**Protein content of untreated human preterm infant-derived intestinal epithelial organoid monolayers (rows 1–477 of 8119)**

Intestinal epithelial organoids were grown from stem cells in gut tissue resected surgically from infants born before 32 weeks of gestation, then spread as monolayers on permeable supports. The monolayers were kept in an anaerobic co-culture system that mimics the oxygen gradient across the gut lining: the apical side faces a low-oxygen compartment and the basolateral side an oxygenated one. These are the unstimulated control monolayers used as the baseline in inflammation experiments.

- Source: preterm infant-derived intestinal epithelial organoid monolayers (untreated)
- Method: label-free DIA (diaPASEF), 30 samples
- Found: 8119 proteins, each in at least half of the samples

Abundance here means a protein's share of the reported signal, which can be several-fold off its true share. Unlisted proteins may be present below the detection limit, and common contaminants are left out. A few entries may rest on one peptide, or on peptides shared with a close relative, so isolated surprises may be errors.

- LGALS3 Galectin-3 | 0.69%
- KRT8 Keratin, type II cytoskeletal 8 | 0.67%
- LDHA L-lactate dehydrogenase A chain | 0.58%
- LGALS4 Galectin-4 | 0.57%
- KRT19 Keratin, type I cytoskeletal 19 | 0.55%
- KRT18 Keratin, type I cytoskeletal 18 | 0.52%
- GAPDH Glyceraldehyde-3-phosphate dehydrogenase | 0.51%
- PKM Pyruvate kinase PKM | 0.51%
- KRT20 Keratin, type I cytoskeletal 20 | 0.47%
- ANXA2 Annexin A2 | 0.46%
- H4C1 Histone H4 | 0.42%
- ACTB Actin, cytoplasmic 1 | 0.41%
- YWHAE 14-3-3 protein epsilon | 0.4%
- PGK1 Phosphoglycerate kinase 1 | 0.38%
- AGR2 Anterior gradient protein 2 homolog | 0.38%
- AHNAK Neuroblast differentiation-associated protein AHNAK | 0.38%
- HSP90B1 Endoplasmin | 0.35%
- P4HB Protein disulfide-isomerase | 0.35%
- PDIA3 Protein disulfide-isomerase A3 | 0.33%
- VDAC1 Non-selective voltage-gated ion channel VDAC1 | 0.32%
- YWHAZ 14-3-3 protein zeta/delta | 0.32%
- SLC25A3 Solute carrier family 25 member 3 | 0.31%
- HSD17B2 17-beta-hydroxysteroid dehydrogenase type 2 | 0.31%
- ANPEP Aminopeptidase N | 0.31%
- ATP5F1B ATP synthase F(1) complex subunit beta, mitochondrial | 0.29%
- VIL1 Villin-1 | 0.29%
- FABP1 Fatty acid-binding protein, liver | 0.29%
- H3-7 Histone H3-7 | 0.29%
- PPIA Peptidyl-prolyl cis-trans isomerase A | 0.29%
- ENO1 Alpha-enolase | 0.29%
- PPIB Peptidyl-prolyl cis-trans isomerase B | 0.29%
- ATP1A1 Sodium/potassium-transporting ATPase subunit alpha-1 | 0.28%
- ALDOA Fructose-bisphosphate aldolase A | 0.28%
- SLC25A5 ADP/ATP translocase 2 | 0.27%
- ATP1B1 Sodium/potassium-transporting ATPase subunit beta-1 | 0.27%
- PFN1 Profilin-1 | 0.27%
- ACTN4 Alpha-actinin-4 | 0.27%
- EZR Ezrin | 0.27%
- H1-3 Histone H1.3 | 0.27%
- ALDH1A1 Aldehyde dehydrogenase 1A1 | 0.26%
- HSPA5 Endoplasmic reticulum chaperone BiP | 0.26%
- ATP5F1A ATP synthase F(1) complex subunit alpha, mitochondrial | 0.26%
- LMNA Prelamin-A/C | 0.25%
- CES2 Cocaine esterase | 0.25%
- CFL1 Cofilin-1 | 0.25%
- HSD17B12 Very-long-chain 3-oxoacyl-CoA reductase | 0.24%
- MYH9 Myosin-9 | 0.23%
- TUBB6 Tubulin beta-6 chain | 0.23%
- TPI1 Triosephosphate isomerase | 0.23%
- CDH17 Cadherin-17 | 0.23%
- H2BC12L/H2BC12/H2BC18/… Histone H2B type F-S | 0.22%
- ERO1A ERO1-like protein alpha | 0.22%
- MSMO1 Methylsterol monooxygenase 1 | 0.22%
- VDAC2 Non-selective voltage-gated ion channel VDAC2 | 0.22%
- HSPE1 10 kDa heat shock protein, mitochondrial | 0.22%
- TSPAN8 Tetraspanin-8 | 0.22%
- HSPD1 60 kDa heat shock protein, mitochondrial | 0.22%
- PRDM10 PR domain zinc finger protein 10 | 0.21%
- KRT7 Keratin, type II cytoskeletal 7 | 0.21%
- PRDX1 Peroxiredoxin-1 | 0.21%
- EPCAM Epithelial cell adhesion molecule | 0.21%
- EEF1A1 Elongation factor 1-alpha 1 | 0.21%
- TUBA4A Tubulin alpha-4A chain | 0.21%
- IDH2 Isocitrate dehydrogenase [NADP], mitochondrial | 0.2%
- CALR Calreticulin | 0.2%
- FLNB Filamin-B | 0.2%
- SERPINB6 Serpin B6 | 0.2%
- MYL6 Myosin light polypeptide 6 | 0.2%
- RPS27A Ubiquitin-ribosomal protein eS31 fusion protein | 0.2%
- S100A10 Protein S100-A10 | 0.2%
- CTSD Cathepsin D | 0.19%
- HSPA8 Heat shock cognate 71 kDa protein | 0.19%
- TUBA1C Tubulin alpha-1C chain | 0.18%
- GPI Glucose-6-phosphate isomerase | 0.18%
- CTSE Cathepsin E | 0.18%
- HSP90AA1 Heat shock protein HSP 90-alpha | 0.18%
- NDRG1 Protein NDRG1 | 0.18%
- SLC25A1 Tricarboxylate transport protein, mitochondrial | 0.18%
- MYL9 Myosin regulatory light polypeptide 9 | 0.18%
- MDH2 Malate dehydrogenase, mitochondrial | 0.17%
- PLS1 Plastin-1 | 0.17%
- TUBB Tubulin beta chain | 0.17%
- EEF1A2 Elongation factor 1-alpha 2 | 0.16%
- MYL12B Myosin regulatory light chain 12B | 0.16%
- PDIA4 Protein disulfide-isomerase A4 | 0.16%
- ALDH2 Aldehyde dehydrogenase, mitochondrial | 0.16%
- MACROH2A1 Core histone macro-H2A.1 | 0.16%
- CYCS Cytochrome c | 0.16%
- CLIC1 Chloride intracellular channel protein 1 | 0.15%
- ANXA4 Annexin A4 | 0.15%
- CANX Calnexin | 0.15%
- CKMT1A Creatine kinase U-type, mitochondrial | 0.15%
- JUP Junction plakoglobin | 0.15%
- MYH14 Myosin-14 | 0.15%
- FDPS Farnesyl pyrophosphate synthase | 0.15%
- RAB15 Ras-related protein Rab-15 | 0.15%, detected in 17 of 30
- RPS16 Small ribosomal subunit protein uS9 | 0.14%
- TUBAL3 Tubulin alpha chain-like 3 | 0.14%
- H1-0 Histone H1.0 | 0.14%
- CSTB Cystatin-B | 0.14%
- MGST3 Glutathione S-transferase 3, mitochondrial | 0.14%
- H1-5 Histone H1.5 | 0.14%
- PGAM1 Phosphoglycerate mutase 1 | 0.14%
- ALDH18A1 Delta-1-pyrroline-5-carboxylate synthase | 0.14%
- MT-CO2 Cytochrome c oxidase subunit 2 | 0.14%
- HNRNPA2B1 Heterogeneous nuclear ribonucleoproteins A2/B1 | 0.14%
- RHOA Transforming protein RhoA | 0.14%
- ATP5MF ATP synthase F(0) complex subunit f, mitochondrial | 0.14%
- RPS18 Small ribosomal subunit protein uS13 | 0.14%
- RAB1A Ras-related protein Rab-1A | 0.14%
- MTTP Microsomal triglyceride transfer protein large subunit | 0.14%
- CYB5R3 NADH-cytochrome b5 reductase 3 | 0.14%
- SURF4 Surfeit locus protein 4 | 0.14%
- RPL23A Large ribosomal subunit protein uL23 | 0.14%
- TUBB4B Tubulin beta-4B chain | 0.13%
- CYP2S1 Cytochrome P450 2S1 | 0.13%
- TPM3 Tropomyosin alpha-3 chain | 0.13%
- SCP2 Sterol carrier protein 2 | 0.13%
- HADHB Trifunctional enzyme subunit beta, mitochondrial | 0.13%
- TUBB3 Tubulin beta-3 chain | 0.13%
- HNRNPD Heterogeneous nuclear ribonucleoprotein D0 | 0.13%
- MIF Macrophage migration inhibitory factor | 0.13%
- LDHB L-lactate dehydrogenase B chain | 0.13%
- BAZ1A Bromodomain adjacent to zinc finger domain protein 1A | 0.13%
- PLEC Plectin | 0.13%
- GPA33 Cell surface A33 antigen | 0.13%
- FDFT1 Squalene synthase | 0.13%
- PRDX2 Peroxiredoxin-2 | 0.13%
- NHERF1 Na(+)/H(+) exchange regulatory cofactor NHE-RF1 | 0.13%
- EEF2 Elongation factor 2 | 0.13%
- IDH1 Isocitrate dehydrogenase [NADP] cytoplasmic | 0.13%
- HNRNPC Heterogeneous nuclear ribonucleoproteins C1/C2 | 0.13%
- PRSS1 Serine protease 1 | 0.12%
- TUBB4A Tubulin beta-4A chain | 0.12%
- SLC25A24 Mitochondrial adenyl nucleotide antiporter SLC25A24 | 0.12%
- PDIA6 Protein disulfide-isomerase A6 | 0.12%
- ETFA Electron transfer flavoprotein subunit alpha, mitochondrial | 0.12%
- RPL23 Large ribosomal subunit protein uL14 | 0.12%
- ERP29 Endoplasmic reticulum resident protein 29 | 0.12%
- ACSL5 Long-chain-fatty-acid--CoA ligase 5 | 0.12%
- HADHA Trifunctional enzyme subunit alpha, mitochondrial | 0.12%
- AGPAT2 1-acyl-sn-glycerol-3-phosphate acyltransferase beta | 0.12%
- HSP90AB1 Heat shock protein HSP 90-beta | 0.12%
- PCBP1 Poly(rC)-binding protein 1 | 0.12%
- PFKP ATP-dependent 6-phosphofructokinase, platelet type | 0.12%
- GSTP1 Glutathione S-transferase P | 0.12%
- ETHE1 Persulfide dioxygenase ETHE1, mitochondrial | 0.12%
- ARF4 ADP-ribosylation factor 4 | 0.12%
- GNB1 Guanine nucleotide-binding protein G(I)/G(S)/G(T) subunit beta-1 | 0.12%
- CEACAM1 Cell adhesion molecule CEACAM1 | 0.12%
- TAGLN2 Transgelin-2 | 0.11%
- H2AC11/H2AC7/H2AC12/… Histone H2A type 1 | 0.11%
- PDLIM1 PDZ and LIM domain protein 1 | 0.11%
- HSPA1A/HSPA1B Heat shock 70 kDa protein 1A | 0.11%
- CLTC Clathrin heavy chain 1 | 0.11%
- LSS Lanosterol synthase | 0.11%
- CTNNA1 Catenin alpha-1 | 0.11%
- PRDX6 Peroxiredoxin-6 | 0.11%
- ARF5 ADP-ribosylation factor 5 | 0.11%
- PHB1 Prohibitin 1 | 0.11%
- ALDOB Fructose-bisphosphate aldolase B | 0.11%
- GANAB Neutral alpha-glucosidase AB | 0.11%
- ANXA5 Annexin A5 | 0.11%
- RPS15A Small ribosomal subunit protein uS8 | 0.11%
- SCD Stearoyl-CoA desaturase | 0.11%
- H3C1/H3-4/H3C15/… Histone H3.1 | 0.11%
- DHCR7 7-dehydrocholesterol reductase | 0.11%
- LIMA1 LIM domain and actin-binding protein 1 | 0.11%
- OAT Ornithine aminotransferase, mitochondrial | 0.11%
- RPL27 Large ribosomal subunit protein eL27 | 0.11%
- RPS10 Small ribosomal subunit protein eS10 | 0.11%
- RPL30 Large ribosomal subunit protein eL30 | 0.11%
- ATP5MG ATP synthase F(0) complex subunit g, mitochondrial | 0.1%
- H2AZ2 Histone H2A.V | 0.1%
- TST Thiosulfate sulfurtransferase | 0.1%
- BSG Basigin | 0.1%
- PRDX3 Thioredoxin-dependent peroxide reductase, mitochondrial | 0.1%
- RPL22 Large ribosomal subunit protein eL22 | 0.1%
- FABP6 Gastrotropin | 0.1%
- RPS8 Small ribosomal subunit protein eS8 | 0.1%
- TKT Transketolase | 0.1%
- RTN4 Reticulon-4 | 0.1%
- MVP Major vault protein | 0.1%
- CS Citrate synthase, mitochondrial | 0.1%
- HSPA9 Stress-70 protein, mitochondrial | 0.1%
- SQOR Sulfide:quinone oxidoreductase, mitochondrial | 0.1%
- ATP5PO ATP synthase peripheral stalk subunit OSCP, mitochondrial | 0.1%
- RPS3 Small ribosomal subunit protein uS3 | 0.1%
- RAB14 Ras-related protein Rab-14 | 0.1%
- RPS13 Small ribosomal subunit protein uS15 | 0.1%
- RPN1 Dolichyl-diphosphooligosaccharide--protein glycosyltransferase subunit 1 | 0.1%
- HNRNPK Heterogeneous nuclear ribonucleoprotein K | 0.1%
- PGRMC1 Membrane-associated progesterone receptor component 1 | 0.1%
- HNRNPA1 Heterogeneous nuclear ribonucleoprotein A1 | 0.1%
- ACO2 Aconitate hydratase, mitochondrial | 0.1%
- CTNND1 Catenin delta-1 | 0.099%
- RAB11B Ras-related protein Rab-11B | 0.098%
- PRKCSH Glucosidase 2 subunit beta | 0.098%
- RPS9 Small ribosomal subunit protein uS4 | 0.098%
- ANXA10 Annexin A10 | 0.097%
- P4HA1 Prolyl 4-hydroxylase subunit alpha-1 | 0.097%
- HNRNPH1 Heterogeneous nuclear ribonucleoprotein H | 0.095%
- ETFB Electron transfer flavoprotein subunit beta | 0.095%
- EIF4A1 Eukaryotic initiation factor 4A-I | 0.095%
- TXN Thioredoxin | 0.095%
- SYNCRIP Heterogeneous nuclear ribonucleoprotein Q | 0.094%
- FASN Fatty acid synthase | 0.094%
- DSP Desmoplakin | 0.094%
- RPL18A Large ribosomal subunit protein eL20 | 0.093%
- RPS25 Small ribosomal subunit protein eS25 | 0.093%
- FAM162A Protein FAM162A | 0.092%
- H2BC26 Histone H2B type 3-B | 0.092%
- HNRNPU Heterogeneous nuclear ribonucleoprotein U | 0.092%
- ACLY ATP-citrate synthase | 0.091%
- HLA-A HLA class I histocompatibility antigen, A alpha chain | 0.09%
- TRAP1 Heat shock protein 75 kDa, mitochondrial | 0.09%
- ALDOC Fructose-bisphosphate aldolase C | 0.09%
- HKDC1 Hexokinase HKDC1 | 0.09%
- CLDN7 Claudin-7 | 0.09%
- RPL12 Large ribosomal subunit protein uL11 | 0.089%
- MLEC Malectin | 0.089%
- DSG2 Desmoglein-2 | 0.089%
- SULT1A1 Sulfotransferase 1A1 | 0.089%
- ACADVL Very long-chain specific acyl-CoA dehydrogenase, mitochondrial | 0.089%
- RPS3A Small ribosomal subunit protein eS1 | 0.088%
- NPM1 Nucleophosmin | 0.088%
- DDOST Dolichyl-diphosphooligosaccharide--protein glycosyltransferase 48 kDa subunit | 0.088%
- RPS4X Small ribosomal subunit protein eS4, X isoform | 0.088%
- IQGAP1 Ras GTPase-activating-like protein IQGAP1 | 0.088%
- TMED10 Transmembrane emp24 domain-containing protein 10 | 0.087%
- BCAP31 B-cell receptor-associated protein 31 | 0.087%
- SERPINB1 Leukocyte elastase inhibitor | 0.087%
- RPS6 Small ribosomal subunit protein eS6 | 0.087%
- ARL6IP5 PRA1 family protein 3 | 0.086%
- SPTBN1 Spectrin beta chain, non-erythrocytic 1 | 0.085%
- DECR1 2,4-dienoyl-CoA reductase [(3E)-enoyl-CoA-producing], mitochondrial | 0.084%
- LGALS3BP Galectin-3-binding protein | 0.084%
- USP9X Ubiquitin carboxyl-terminal hydrolase 9X | 0.083%
- RPSA Small ribosomal subunit protein uS2 | 0.083%
- CYP51A1 Lanosterol 14-alpha demethylase | 0.083%
- ACAA2 3-ketoacyl-CoA thiolase, mitochondrial | 0.083%
- GOT2 Aspartate aminotransferase, mitochondrial | 0.083%
- UQCR10 Cytochrome b-c1 complex subunit 9 | 0.082%
- AGR3 Anterior gradient protein 3 | 0.082%
- NME2 Nucleoside diphosphate kinase B | 0.082%
- PRXL2A Peroxiredoxin-like 2A | 0.082%
- RPL7A Large ribosomal subunit protein eL8 | 0.082%
- PHB2 Prohibitin-2 | 0.081%
- RPL11 Large ribosomal subunit protein uL5 | 0.081%
- ARF1 ADP-ribosylation factor 1 | 0.081%
- RPL27A Large ribosomal subunit protein uL15 | 0.081%
- PCK2 Phosphoenolpyruvate carboxykinase [GTP], mitochondrial | 0.081%
- UQCRC1 Cytochrome b-c1 complex subunit 1, mitochondrial | 0.08%
- GNA11 Guanine nucleotide-binding protein subunit alpha-11 | 0.08%
- AK4 Adenylate kinase 4, mitochondrial | 0.08%
- MUC13 Mucin-13 | 0.08%
- VAPA Vesicle-associated membrane protein-associated protein A | 0.08%
- TUFM Elongation factor Tu, mitochondrial | 0.079%
- ECH1 Delta(3,5)-Delta(2,4)-dienoyl-CoA isomerase, mitochondrial | 0.079%
- SUCLG1 Succinate--CoA ligase [ADP/GDP-forming] subunit alpha, mitochondrial | 0.079%
- NSDHL Sterol-4-alpha-carboxylate 3-dehydrogenase, decarboxylating | 0.079%
- SPTAN1 Spectrin alpha chain, non-erythrocytic 1 | 0.079%
- CDH1 Cadherin-1 | 0.079%
- VCP Transitional endoplasmic reticulum ATPase | 0.079%
- PTGES3 Prostaglandin E synthase 3 | 0.079%
- MAL2 Protein MAL2 | 0.079%
- CBR1 Carbonyl reductase [NADPH] 1 | 0.078%
- RAB6A Ras-related protein Rab-6A | 0.078%
- DLST Dihydrolipoyllysine-residue succinyltransferase component of 2-oxoglutarate dehydrogenase complex, mitochondrial | 0.078%
- RPL18 Large ribosomal subunit protein eL18 | 0.078%
- CAP1 Adenylyl cyclase-associated protein 1 | 0.078%
- RPL35A Large ribosomal subunit protein eL33 | 0.077%
- RPS20 Small ribosomal subunit protein uS10 | 0.077%
- COX6B1 Cytochrome c oxidase subunit 6B1 | 0.077%
- LAD1 Ladinin-1 | 0.077%
- HNRNPAB Heterogeneous nuclear ribonucleoprotein A/B | 0.076%
- RAC2 Ras-related C3 botulinum toxin substrate 2 | 0.076%
- C1QBP Complement component 1 Q subcomponent-binding protein, mitochondrial | 0.075%
- RHOC Rho-related GTP-binding protein RhoC | 0.075%
- TAPBP Tapasin | 0.075%
- DDX39B Spliceosome RNA helicase DDX39B | 0.075%
- PRDX5 Peroxiredoxin-5, mitochondrial | 0.074%
- IMMT MICOS complex subunit MIC60 | 0.074%
- CCT8 T-complex protein 1 subunit theta | 0.074%
- PTBP2 Polypyrimidine tract-binding protein 2 | 0.074%, detected in 28 of 30
- HSPA6 Heat shock 70 kDa protein 6 | 0.074%
- VDAC3 Non-selective voltage-gated ion channel VDAC3 | 0.073%
- AK2 Adenylate kinase 2, mitochondrial | 0.073%
- SI Sucrase-isomaltase, intestinal | 0.073%
- SLC25A6 ADP/ATP translocase 3 | 0.073%
- RPL7 Large ribosomal subunit protein uL30 | 0.073%
- COPB1 Coatomer subunit beta | 0.073%
- PCK1 Phosphoenolpyruvate carboxykinase, cytosolic [GTP] | 0.072%
- VAT1 Synaptic vesicle membrane protein VAT-1 homolog | 0.072%
- RPL13A Large ribosomal subunit protein uL13 | 0.072%
- SAR1A Small COPII coat GTPase SAR1A | 0.072%
- CA9 Carbonic anhydrase 9 | 0.071%
- RPN2 Dolichyl-diphosphooligosaccharide--protein glycosyltransferase subunit 2 | 0.071%
- RPS7 Small ribosomal subunit protein eS7 | 0.071%
- RPL14 Large ribosomal subunit protein eL14 | 0.071%
- ARHGDIA Rho GDP-dissociation inhibitor 1 | 0.071%
- EEF1G Elongation factor 1-gamma | 0.071%
- EPPK1 Epiplakin | 0.071%
- ARPC4 Actin-related protein 2/3 complex subunit 4 | 0.071%
- SNRPD3 Small nuclear ribonucleoprotein Sm D3 | 0.071%
- UQCRC2 Cytochrome b-c1 complex subunit 2, mitochondrial | 0.07%
- NMES1 Normal mucosa of esophagus-specific gene 1 protein | 0.07%
- HSD17B11 Estradiol 17-beta-dehydrogenase 11 | 0.07%
- RPL13 Large ribosomal subunit protein eL13 | 0.07%
- LASP1 LIM and SH3 domain protein 1 | 0.069%
- WDR1 WD repeat-containing protein 1 | 0.069%
- RALB Ras-related protein Ral-B | 0.069%
- RPL15 Large ribosomal subunit protein eL15 | 0.069%
- ANXA3 Annexin A3 | 0.069%
- DNM2 Dynamin-2 | 0.069%
- ALOX5 Polyunsaturated fatty acid 5-lipoxygenase | 0.069%
- CEACAM6 Cell adhesion molecule CEACAM6 | 0.069%
- HLA-G HLA class I histocompatibility antigen, alpha chain G | 0.069%
- MYO1D Unconventional myosin-Id | 0.068%
- CAPZB F-actin-capping protein subunit beta | 0.068%
- GSTK1 Glutathione S-transferase kappa 1 | 0.068%
- TXNDC17 Thioredoxin domain-containing protein 17 | 0.068%
- RACK1 Small ribosomal subunit protein RACK1 | 0.067%
- CTSB Cathepsin B | 0.067%
- CAPZA1 F-actin-capping protein subunit alpha-1 | 0.066%
- ATP5F1D ATP synthase F(1) complex subunit delta, mitochondrial | 0.066%
- ANXA11 Annexin A11 | 0.066%
- GLUD1 Glutamate dehydrogenase 1, mitochondrial | 0.066%
- PCBP2 Poly(rC)-binding protein 2 | 0.066%
- MISP Mitotic interactor and substrate of PLK1 | 0.066%
- PIK3C2A Phosphatidylinositol 4-phosphate 3-kinase C2 domain-containing subunit alpha | 0.066%
- HNRNPA3 Heterogeneous nuclear ribonucleoprotein A3 | 0.066%
- POR NADPH--cytochrome P450 reductase | 0.065%
- RAB10 Ras-related protein Rab-10 | 0.065%
- COX4I1 Cytochrome c oxidase subunit 4 isoform 1, mitochondrial | 0.065%
- ACTR2 Actin-related protein 2 | 0.065%
- DPYSL2 Dihydropyrimidinase-related protein 2 | 0.065%
- HNRNPM Heterogeneous nuclear ribonucleoprotein M | 0.065%
- RPLP1 Large ribosomal subunit protein P1 | 0.065%
- RPS28 Small ribosomal subunit protein eS28 | 0.065%
- POLD1 DNA polymerase delta catalytic subunit | 0.064%
- EEF1B2 Elongation factor 1-beta | 0.064%
- ACSS2 Acetyl-coenzyme A synthetase, cytoplasmic | 0.063%
- COX6C Cytochrome c oxidase subunit 6C | 0.063%
- PCYOX1 Prenylcysteine oxidase 1 | 0.063%
- ARPC3 Actin-related protein 2/3 complex subunit 3 | 0.063%
- ATP2A2 Sarcoplasmic/endoplasmic reticulum calcium ATPase 2 | 0.063%
- AVL9 Late secretory pathway protein AVL9 homolog | 0.063%
- SSR1 Translocon-associated protein subunit alpha | 0.062%
- LMAN2 Vesicular integral-membrane protein VIP36 | 0.062%
- MARCKS Myristoylated alanine-rich C-kinase substrate | 0.062%
- ATP5PD ATP synthase peripheral stalk subunit d, mitochondrial | 0.062%
- RPLP0 Large ribosomal subunit protein uL10 | 0.062%
- SEC22B Vesicle-trafficking protein SEC22b | 0.061%
- CMPK1 UMP-CMP kinase | 0.061%
- RPL19 Large ribosomal subunit protein eL19 | 0.061%
- F11R Junctional adhesion molecule A | 0.061%
- MTCH2 Mitochondrial carrier homolog 2 | 0.061%
- SNRPB Small nuclear ribonucleoprotein-associated proteins B and B' | 0.061%
- GMDS GDP-mannose 4,6 dehydratase | 0.061%
- SULT1A3/SULT1A4 Sulfotransferase 1A3 | 0.061%
- ACAT2 Acetyl-CoA acetyltransferase, cytosolic | 0.06%
- HK2 Hexokinase-2 | 0.06%
- CAPNS1 Calpain small subunit 1 | 0.06%
- PSME1 Proteasome activator complex subunit 1 | 0.06%
- SUCLG2 Succinate--CoA ligase [GDP-forming] subunit beta, mitochondrial | 0.06%
- PGRMC2 Membrane-associated progesterone receptor component 2 | 0.06%
- DOCK6 Dedicator of cytokinesis protein 6 | 0.06%
- GSTO1 Glutathione S-transferase omega-1 | 0.059%
- SHMT2 Serine hydroxymethyltransferase, mitochondrial | 0.059%
- OGDH 2-oxoglutarate dehydrogenase complex component E1 | 0.059%
- LRRC59 Leucine-rich repeat-containing protein 59 | 0.059%
- MGST1 Microsomal glutathione S-transferase 1 | 0.059%
- RAN GTP-binding nuclear protein Ran | 0.059%
- SLC16A3 Monocarboxylate transporter 4 | 0.059%
- RPL4 Large ribosomal subunit protein uL4 | 0.059%
- NCL Nucleolin | 0.059%
- SLC39A4 Zinc transporter ZIP4 | 0.059%
- SNRPE Small nuclear ribonucleoprotein E | 0.059%
- HNRNPF Heterogeneous nuclear ribonucleoprotein F | 0.059%
- ACSL4 Long-chain-fatty-acid--CoA ligase 4 | 0.059%
- MYDGF Myeloid-derived growth factor | 0.058%
- RPL5 Large ribosomal subunit protein uL18 | 0.058%
- GSTM3 Glutathione S-transferase Mu 3 | 0.058%
- TFG Protein TFG | 0.058%
- CTNNB1 Catenin beta-1 | 0.058%
- ECHS1 Enoyl-CoA hydratase, mitochondrial | 0.058%
- RPL17 Large ribosomal subunit protein uL22 | 0.058%
- RPL34 Large ribosomal subunit protein eL34 | 0.058%
- RPS29 Small ribosomal subunit protein uS14 | 0.057%
- AK3 GTP:AMP phosphotransferase AK3, mitochondrial | 0.057%
- RPL24 Large ribosomal subunit protein eL24 | 0.057%
- PPA2 Inorganic pyrophosphatase 2, mitochondrial | 0.057%
- DHRS7 Dehydrogenase/reductase SDR family member 7 | 0.057%
- RPL36 Large ribosomal subunit protein eL36 | 0.057%
- RAB5C Ras-related protein Rab-5C | 0.057%
- CHCHD2 Coiled-coil-helix-coiled-coil-helix domain-containing protein 2 | 0.057%
- AKR1C3 Aldo-keto reductase family 1 member C3 | 0.057%
- ALDH3A2 Aldehyde dehydrogenase family 3 member A2 | 0.056%
- PDCD6IP Programmed cell death 6-interacting protein | 0.056%
- SFPQ Splicing factor, proline- and glutamine-rich | 0.056%
- NIPSNAP1 Protein NipSnap homolog 1 | 0.056%
- MDH1 Malate dehydrogenase, cytoplasmic | 0.056%
- SDHA Succinate dehydrogenase [ubiquinone] flavoprotein subunit, mitochondrial | 0.056%
- RAB7A Ras-related protein Rab-7a | 0.056%
- CLDN3 Claudin-3 | 0.055%
- HSPB1 Heat shock protein beta-1 | 0.055%
- ERGIC1 Endoplasmic reticulum-Golgi intermediate compartment protein 1 | 0.055%
- NDUFA13 NADH dehydrogenase [ubiquinone] 1 alpha subcomplex subunit 13 | 0.055%
- ABCD3 ATP-binding cassette sub-family D member 3 | 0.055%
- TFRC Transferrin receptor protein 1 | 0.055%
- CYB5A Cytochrome b5 | 0.055%
- GNB2 Guanine nucleotide-binding protein G(I)/G(S)/G(T) subunit beta-2 | 0.055%
- ITGB6 Integrin beta-6 | 0.055%
- TSPAN1 Tetraspanin-1 | 0.054%
- POF1B Protein POF1B | 0.054%
- HNRNPUL2 Heterogeneous nuclear ribonucleoprotein U-like protein 2 | 0.054%
- RRBP1 Ribosome-binding protein 1 | 0.054%
- MGST2 Microsomal glutathione S-transferase 2 | 0.054%
- RPS24 Small ribosomal subunit protein eS24 | 0.054%
- VILL Villin-like protein | 0.054%
- RPL3 Large ribosomal subunit protein uL3 | 0.054%
- EIF5A Eukaryotic translation initiation factor 5A-1 | 0.054%
- RPL8 Large ribosomal subunit protein uL2 | 0.054%
- EIF3E Eukaryotic translation initiation factor 3 subunit E | 0.054%
- RPS27L Ribosomal protein eS27-like | 0.054%
- SRSF6 Serine/arginine-rich splicing factor 6 | 0.053%
- RPL10 Large ribosomal subunit protein uL16 | 0.053%
- PTBP1 Polypyrimidine tract-binding protein 1 | 0.053%
- YWHAB 14-3-3 protein beta/alpha | 0.053%
- HADH Hydroxyacyl-coenzyme A dehydrogenase, mitochondrial | 0.053%
- COPA Coatomer subunit alpha | 0.053%
- CAT Catalase | 0.053%
- HSD17B4 Peroxisomal multifunctional enzyme type 2 | 0.053%
- SDHB Succinate dehydrogenase [ubiquinone] iron-sulfur subunit, mitochondrial | 0.053%
- YWHAG 14-3-3 protein gamma | 0.053%
- HEBP1 Heme-binding protein 1 | 0.053%
- RPL10A Large ribosomal subunit protein uL1 | 0.052%
- ERP44 Endoplasmic reticulum resident protein 44 | 0.052%
- GSN Gelsolin | 0.052%
- ASPH Aspartyl/asparaginyl beta-hydroxylase | 0.052%
- S100A6 Protein S100-A6 | 0.052%
- EIF4A3 Eukaryotic initiation factor 4A-III | 0.052%
- PICALM Phosphatidylinositol-binding clathrin assembly protein | 0.052%
- HEPH Hephaestin | 0.052%
- RPLP2 Large ribosomal subunit protein P2 | 0.051%
- STT3A Dolichyl-diphosphooligosaccharide--protein glycosyltransferase subunit STT3A | 0.051%
- ATP5F1C ATP synthase F(1) complex subunit gamma, mitochondrial | 0.051%
- FH Fumarate hydratase, mitochondrial | 0.051%
- B2M Beta-2-microglobulin | 0.051%
- GNAI3 Guanine nucleotide-binding protein G(i) subunit alpha-3 | 0.051%
- ATP1B3 Sodium/potassium-transporting ATPase subunit beta-3 | 0.051%
- GDI2 Rab GDP dissociation inhibitor beta | 0.051%
- RAC1 Ras-related C3 botulinum toxin substrate 1 | 0.05%
- TICAM2 TIR domain-containing adapter molecule 2 | 0.05%
- CNDP2 Cytosolic non-specific dipeptidase | 0.05%
- PEBP1 Phosphatidylethanolamine-binding protein 1 | 0.05%
- ITGB5 Integrin beta-5 | 0.05%
- MPDU1 Mannose-P-dolichol utilization defect 1 protein | 0.05%
- PKP3 Plakophilin-3 | 0.049%
- HIGD1A HIG1 domain family member 1A, mitochondrial | 0.049%
- ERLIN2 Erlin-2 | 0.049%
- SFXN1 Sideroflexin-1 | 0.049%
- PSMA1 Proteasome subunit alpha type-1 | 0.049%
- RPL35 Large ribosomal subunit protein uL29 | 0.049%
- RTN3 Reticulon-3 | 0.049%
- GNAI2 Guanine nucleotide-binding protein G(i) subunit alpha-2 | 0.049%
- RPS19 Small ribosomal subunit protein eS19 | 0.049%
- RPS17 Small ribosomal subunit protein eS17 | 0.049%
- CAPN2 Calpain-2 catalytic subunit | 0.049%
- EBP 3-beta-hydroxysteroid-Delta(8),Delta(7)-isomerase | 0.049%
- PLOD2 Procollagen-lysine,2-oxoglutarate 5-dioxygenase 2 | 0.048%
- RBMX RNA-binding motif protein, X chromosome | 0.048%
- PFKL ATP-dependent 6-phosphofructokinase, liver type | 0.048%
- XRCC6 X-ray repair cross-complementing protein 6 | 0.048%
- SRSF1 Serine/arginine-rich splicing factor 1 | 0.048%
- NIBAN2 Protein Niban 2 | 0.048%

The most abundant proteins are typical of intestinal epithelium: simple-epithelial keratins 8, 18, 19 and 20, villin-1, galectin-4, ezrin and the brush-border enzyme aminopeptidase N. Liver fatty acid-binding protein and carboxylesterase 2 point to absorptive enterocytes, and anterior gradient protein 2 points to secretory goblet-like cells. Glycolytic enzymes such as lactate dehydrogenase A, GAPDH and pyruvate kinase also rank high.